Toxoplasma gondii TGGT1_290030, Transmembrane protein

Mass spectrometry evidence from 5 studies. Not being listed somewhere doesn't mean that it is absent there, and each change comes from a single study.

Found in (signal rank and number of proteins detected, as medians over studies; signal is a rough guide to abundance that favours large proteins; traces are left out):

tachyzoites  rank 1100 of 4400 (3 studies, 640 to 1200)
cultured cells  rank 1100 of 2600 (1 study)

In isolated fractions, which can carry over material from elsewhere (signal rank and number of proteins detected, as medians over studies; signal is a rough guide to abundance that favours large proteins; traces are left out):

tachyzoites, cytoskeleton  rank 280 of 980 (1 study)